## Protein content of untreated human NCI-H292 lung mucoepidermoid carcinoma cells [1-289 of 2026]

NCI-H292 is a human lung mucoepidermoid carcinoma cell line, grown here in serum-containing medium without any treatment. The cells served as the untreated reference in a study of folate receptor-targeting chimeras. These are antibodies carrying many folate groups that pull cell-surface proteins into lysosomes for degradation. The proteins come from a detergent lysate of whole cells.

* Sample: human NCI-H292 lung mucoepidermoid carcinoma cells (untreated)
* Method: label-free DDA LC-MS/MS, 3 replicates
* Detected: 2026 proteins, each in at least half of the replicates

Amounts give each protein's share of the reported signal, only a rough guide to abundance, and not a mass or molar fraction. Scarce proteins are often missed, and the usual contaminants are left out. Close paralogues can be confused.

ATP5F1A [P25705]: 2%; PKM [P14618]: 2%; GAPDH [P04406]: 1.9%; ATP5F1B [P06576]: 1.7%; PPIA [P62937]: 1.6%; LDHA [P00338]: 1.6%; SLC3A2 [P08195]: 1.5%; HSPD1 [P10809]: 1.3%; ACTB/ACTG1 [P60709]: 1.2%; AHNAK [Q09666]: 0.97%; ANXA2 [P07355]: 0.91%; FASN [P49327]: 0.88%; MDH2 [P40926]: 0.85%.
EEF2 [P13639]: 0.74%; HSPA9 [P38646]: 0.73%; ALDOA [P04075]: 0.71%; HSP90AB1 [P08238]: 0.67%; GSTP1 [P09211]: 0.67%; HSPA8 [P11142]: 0.61%; HSP90B1 [P14625]: 0.61%; LDHB [P07195]: 0.6%; TKT [P29401]: 0.58%; PRDX6 [P30041]: 0.57%; MYOF [Q9NZM1]: 0.56%; P08107: 0.52%; GPI [P06744]: 0.52%.
PDIA3 [P30101]: 0.5%; RPSA [P08865]: 0.5%; PRDX5 [P30044]: 0.47%; HSPA5 [P11021]: 0.47%; RPS3 [P23396]: 0.47%; CLTC [Q00610]: 0.47%; LRPPRC [P42704]: 0.45%; TPI1 [P60174]: 0.43%; UBA1 [P22314]: 0.42%; EEF1A1 [P68104]: 0.42%; CTSD [P07339]: 0.4%; VCP [P55072]: 0.39%; TLN1 [Q9Y490]: 0.39%.
TGM2 [P21980]: 0.38%; HNRNPU [Q00839]: 0.38%; NCL [P19338]: 0.37%; PFN1 [P07737]: 0.37%; GOT2 [P00505]: 0.36%; GANAB [Q14697]: 0.35%; FLNA [P21333]: 0.34%; EEF1G [P26641]: 0.34%; PGK1 [P00558]: 0.34%; FLNB [O75369]: 0.34%; PDIA6 [Q15084]: 0.33%; SLC25A3 [Q00325]: 0.33%; CAPN1 [P07384]: 0.31%.
HADHA [P40939]: 0.29%; TAGLN2 [P37802]: 0.29%; ATP1A1 [P05023]: 0.29%; H2BC12/H2BC12L/H2BC5/… [O60814]: 0.28%; CTNNA1 [P35221]: 0.28%; IQGAP1 [P46940]: 0.28%; PRKDC [P78527]: 0.28%; PPIB [P23284]: 0.27%; TFRC [P02786]: 0.27%; ENO1 [P06733]: 0.27%; PLS3 [P13797]: 0.26%; IDH1 [O75874]: 0.26%; KRT7 [P08729]: 0.26%.
EIF4A1 [P60842]: 0.26%; RPS27A [P62979]: 0.25%; ANXA5 [P08758]: 0.25%; CTNND1 [O60716]: 0.25%; RPS9 [P46781]: 0.25%; HNRNPA2B1 [P22626]: 0.25%; HSP90AA1 [P07900]: 0.24%; DYNC1H1 [Q14204]: 0.24%; TALDO1 [P37837]: 0.24%; CSE1L [P55060]: 0.24%; PRDX1 [Q06830]: 0.24%; PSME1 [Q06323]: 0.23%; KRT8 [P05787]: 0.23%.
CAT [P04040]: 0.23%; RPS16 [P62249]: 0.23%; S100A11 [P31949]: 0.23%; TARS1 [P26639]: 0.23%; HK1 [P19367]: 0.23%; ANXA1 [P04083]: 0.23%; HADHB [P55084]: 0.23%; RACK1 [P63244]: 0.22%; ALDH2 [P05091]: 0.22%; RPS25 [P62851]: 0.22%; RPL13 [P26373]: 0.22%; RPL27A [P46776]: 0.22%; MTHFD1 [P11586]: 0.22%.
ALDH7A1 [P49419]: 0.21%; AHCY [P23526]: 0.21%; CS [O75390]: 0.21%; ANXA4 [P09525]: 0.21%; RAN [P62826]: 0.21%; TUFM [P49411]: 0.21%; P4HB [P07237]: 0.21%; PHB1 [P35232]: 0.21%; SLC7A5 [Q01650]: 0.21%; ACADVL [P49748]: 0.2%; CNDP2 [Q96KP4]: 0.2%; RPS18 [P62269]: 0.2%; CALR [P27797]: 0.2%.
SHMT2 [P34897]: 0.2%; SERPINH1 [P50454]: 0.2%; ANXA3 [P12429]: 0.19%; DLD [P09622]: 0.19%; CAND1 [Q86VP6]: 0.19%; PDHA1 [P08559]: 0.19%; GLUD1 [P00367]: 0.18%; PDHB [P11177]: 0.18%; YWHAZ [P63104]: 0.17%; ACAT1 [P24752]: 0.17%; XRCC5 [P13010]: 0.17%; TRAP1 [Q12931]: 0.17%; ATP5MF [P56134]: 0.17%.
OGDH [Q02218]: 0.17%; PRDX2 [P32119]: 0.17%; RPS3A [P61247]: 0.17%; NPM1 [P06748]: 0.17%; RNH1 [P13489]: 0.16%; CANX [P27824]: 0.16%; DARS1 [P14868]: 0.16%; OAT [P04181]: 0.16%; PDIA4 [P13667]: 0.16%; KPNB1 [Q14974]: 0.16%; ATP5PO [P48047]: 0.16%; G6PD [P11413]: 0.16%; PDCD6 [O75340]: 0.16%.
RPL18 [Q07020]: 0.15%; KYNU [Q16719]: 0.15%; HADH [Q16836]: 0.15%; RPS4X [P62701]: 0.15%; RPL4 [P36578]: 0.15%; ATP2A2 [P16615]: 0.15%; GSTO1 [P78417]: 0.15%; TACSTD2 [P09758]: 0.15%; DECR1 [Q16698]: 0.15%; POTEJ [P0CG39]: 0.15%; CCT8 [P50990]: 0.15%; CFL1 [P23528]: 0.15%; RPS8 [P62241]: 0.15%.
JUP [P14923]: 0.15%; PCBP1 [Q15365]: 0.15%; DDB1 [Q16531]: 0.15%; SND1 [Q7KZF4]: 0.14%; PLEC [Q15149]: 0.14%; FSCN1 [Q16658]: 0.14%; KHSRP [Q92945]: 0.14%; SDHA [P31040]: 0.14%; LGALS3BP [Q08380]: 0.14%; RPL12 [P30050]: 0.14%; TRIM28 [Q13263]: 0.14%; COPA [P53621]: 0.14%; RPS5 [P46782]: 0.14%.
DHX9 [Q08211]: 0.14%; CTNNB1 [P35222]: 0.14%; STOM [P27105]: 0.13%; ATIC [P31939]: 0.13%; HNRNPK [P61978]: 0.13%; HYOU1 [Q9Y4L1]: 0.13%; PA2G4 [Q9UQ80]: 0.13%; HSPE1 [P61604]: 0.13%; QARS1 [P47897]: 0.13%; SEPTIN9 [Q9UHD8]: 0.13%; LAMP1 [P11279]: 0.13%; PEBP1 [P30086]: 0.13%; ILF3 [Q12906]: 0.12%.
DLST [P36957]: 0.12%; HSD17B10 [Q99714]: 0.12%; HSPA4 [P34932]: 0.12%; SQOR [Q9Y6N5]: 0.12%; NNT [Q13423]: 0.12%; GSTK1 [Q9Y2Q3]: 0.12%; STIP1 [P31948]: 0.12%; RPL7 [P18124]: 0.12%; XRCC6 [P12956]: 0.12%; CPNE3 [O75131]: 0.12%; CAPNS1 [P04632]: 0.12%; CCT7 [Q99832]: 0.12%; PSMA1 [P25786]: 0.12%.
RPL30 [P62888]: 0.12%; GOT1 [P17174]: 0.12%; MYH9 [P35579]: 0.12%; DSP [P15924]: 0.12%; RNPEP [Q9H4A4]: 0.12%; PPA1 [Q15181]: 0.12%; FUBP1 [Q96AE4]: 0.11%; APRT [P07741]: 0.11%; IARS1 [P41252]: 0.11%; RPS13 [P62277]: 0.11%; NARS1 [O43776]: 0.11%; ITGB1 [P05556]: 0.11%; RPS21 [P63220]: 0.11%.
YWHAE [P62258]: 0.11%; PGM1 [P36871]: 0.11%; PABPC1 [P11940]: 0.11%; PGAM1 [P18669]: 0.1%; PHB2 [Q99623]: 0.1%; RPL26/RPL26L1 [P61254]: 0.1%; RPL6 [Q02878]: 0.1%; ECHS1 [P30084]: 0.1%; RPS2 [P15880]: 0.1%; CBR1 [P16152]: 0.1%; CCT3 [P49368]: 0.1%; RPN1 [P04843]: 0.1%; ATP5PD [O75947]: 0.1%.
PHGDH [O43175]: 0.1%; ECH1 [Q13011]: 0.1%; PAICS [P22234]: 0.1%; COPB1 [P53618]: 0.1%; PTGES3 [Q15185]: 0.099%; COPB2 [P35606]: 0.099%; MDH1 [P40925]: 0.098%; GAA [P10253]: 0.098%; VCL [P18206]: 0.098%; ITGA2 [P17301]: 0.097%; EEF1B2 [P24534]: 0.096%; HSD17B4 [P51659]: 0.096%; RAB11B [Q15907]: 0.096%.
MT-CO2 [P00403]: 0.096%; PRKCSH [P14314]: 0.096%; ISYNA1 [Q9NPH2]: 0.096%; FDXR [P22570]: 0.096%; CCT2 [P78371]: 0.095%; RPS11 [P62280]: 0.095%; AIFM1 [O95831]: 0.095%; HSD17B12 [Q53GQ0]: 0.095%; EPPK1 [P58107]: 0.095%; SYNCRIP [O60506]: 0.094%; EEF1D [P29692]: 0.094%; CDH1 [P12830]: 0.093%; ETFB [P38117]: 0.093%.
PCBP2 [Q15366]: 0.092%; ACAA2 [P42765]: 0.092%; ITGB4 [P16144]: 0.092%; ALCAM [Q13740]: 0.092%; UQCRC1 [P31930]: 0.091%; PPA2 [Q9H2U2]: 0.091%; LGALS3 [P17931]: 0.09%; RPL8 [P62917]: 0.09%; HSPB1 [P04792]: 0.09%; GART [P22102]: 0.089%; SCP2 [P22307]: 0.089%; PSMC2 [P35998]: 0.089%; DDOST [P39656]: 0.089%.
VARS1 [P26640]: 0.087%; PSMB1 [P20618]: 0.087%; KRT18 [P05783]: 0.087%; EPRS1 [P07814]: 0.086%; EIF5A [P63241]: 0.086%; MYL6 [P60660]: 0.085%; ACTR3 [P61158]: 0.085%; HNRNPA1 [P09651]: 0.085%; ACSL3 [O95573]: 0.084%; NPEPPS [P55786]: 0.084%; PTBP1 [P26599]: 0.084%; UBE2N [P61088]: 0.084%; S100P [P25815]: 0.083%.
ATP5F1D [P30049]: 0.082%; PRDX3 [P30048]: 0.082%; TNKS1BP1 [Q9C0C2]: 0.082%; VPS35 [Q96QK1]: 0.082%; CCT4 [P50991]: 0.082%; FH [P07954]: 0.082%; HSPA4L [O95757]: 0.082%; IPO5 [O00410]: 0.081%; GPX1 [P07203]: 0.081%; ACO2 [Q99798]: 0.08%; RPS10 [P46783]: 0.08%; SSB [P05455]: 0.08%; RPL27 [P61353]: 0.08%.
EGFR [P00533]: 0.079%; NNMT [P40261]: 0.079%; ME2 [P23368]: 0.079%; EIF3A [Q14152]: 0.079%; PSMA7 [O14818]: 0.079%; IPO7 [O95373]: 0.078%; LAP3 [P28838]: 0.078%; CLIC1 [O00299]: 0.077%; PPP2R1A [P30153]: 0.077%; SRI [P30626]: 0.076%; ANXA11 [P50995]: 0.076%; KARS1 [Q15046]: 0.075%; ACTA2/ACTG2/ACTC1/… [P62736]: 0.075%.
BSG [P35613]: 0.075%; PLIN3 [O60664]: 0.075%; TXN [P10599]: 0.075%.

Glycolytic enzymes (PKM, GAPDH, LDHA, ALDOA), mitochondrial ATP synthase subunits and chaperones rank near the top, as expected for a fast-growing carcinoma line. The amino acid transporter heavy chain SLC3A2 and the membrane repair protein myoferlin also rank high, reflecting this line's epithelial surface biology.